Toxoplasma gondii TGGT1_320190, SAG-related sequence SRS16B

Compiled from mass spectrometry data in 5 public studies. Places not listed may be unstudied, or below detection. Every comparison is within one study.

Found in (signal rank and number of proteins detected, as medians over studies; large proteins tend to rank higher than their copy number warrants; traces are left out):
• tachyzoites: rank 1200 of 4400 (3 studies, 600 to 2900)
• cultured cells: rank 1800 of 2600 (1 study)

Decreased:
• extracellular RH ΔKu80 Toxoplasma gondii tachyzoites harvested from human foreskin fibroblast cultures | RON13 knock-down vs parental ΔKu80 strain | 7.4-fold (n=4)
• Toxoplasma gondii tachyzoites (RH dKU80 background) complemented with TgPRO, grown in human fibroblasts and isolated | RNA-binding-deficient TgPRO mutant vs wild-type TgPRO, both at ambient 21% oxygen | 1.6-fold (n=3)
• Toxoplasma gondii tachyzoites (RH dKU80 background) complemented with TgPRO, grown in human fibroblasts and isolated | RNA-binding-deficient TgPRO mutant vs wild-type TgPRO, both at reduced 1% oxygen | 1.5-fold (n=3)